Homo sapiens ECEL1 Endothelin-converting enzyme-like 1 [O95672]

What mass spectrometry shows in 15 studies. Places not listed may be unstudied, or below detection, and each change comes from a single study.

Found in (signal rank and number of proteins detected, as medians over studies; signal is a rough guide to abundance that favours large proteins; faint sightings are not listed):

inner limiting membrane: no. 40 of 670 (1 study)
epiretinal membrane: no. 190 of 1200 (1 study)
iPSC-derived midbrain dopaminergic neurons: no. 2600 of 6800 (2 studies, 440 to 4800)
brain organoids (Homo sapiens with Oropouche virus): no. 2800 of 5200 (1 study)
iPSC-derived dopaminergic neurons: no. 4100 of 8800 (1 study)
iPSC-derived neurons: no. 4200 of 7500 (2 studies, 4000 to 4400)
ovarian clear cell carcinoma cells: no. 4100 of 6100 (1 study)
D283 Med cells: no. 6100 of 9600 (1 study)

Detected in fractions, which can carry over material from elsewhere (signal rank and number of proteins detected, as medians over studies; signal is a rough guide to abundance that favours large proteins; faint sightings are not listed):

neuroblastoma xenograft, plasma membrane: no. 940 of 4500 (1 study)

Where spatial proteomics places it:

plasma membrane: iNeurons

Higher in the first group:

human hiPSC-derived Ngn2-induced neurons vs human hiPSCs; Ngn2-induced neurons (18 days) vs hiPSCs: quantified only in iN neurons (n=2)
human KOLF2.1J iPSCs differentiated into neurons in culture; day 21 of neuronal differentiation vs undifferentiated iPSCs: 1.8-fold (n=5)
human SH-SY5Y neuroblastoma cells; retinoic acid in 10% FBS for 6 days vs undifferentiated: 7.8-fold (n=3)
human SH-SY5Y neuroblastoma cells; retinoic acid then retinoic acid plus TPA in 10% FBS for 6 days vs undifferentiated: 6.9-fold (n=3)
human SH-SY5Y neuroblastoma cells; retinoic acid in 3% FBS for 6 days vs undifferentiated: 5.2-fold (n=3)
human SH-SY5Y neuroblastoma cells; retinoic acid then retinoic acid plus TPA in 3% FBS for 6 days vs undifferentiated: 4.3-fold (n=3)

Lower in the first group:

brain organoids derived from human induced pluripotent stem cells; prototypic OROV BeAn infection vs mock: 2.3-fold (n=3)

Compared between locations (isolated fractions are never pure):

human HEK293T cells expressing cleavable epitope-tagged REEP5; microsomes vs cell lysate: 3.4-fold higher (n=3)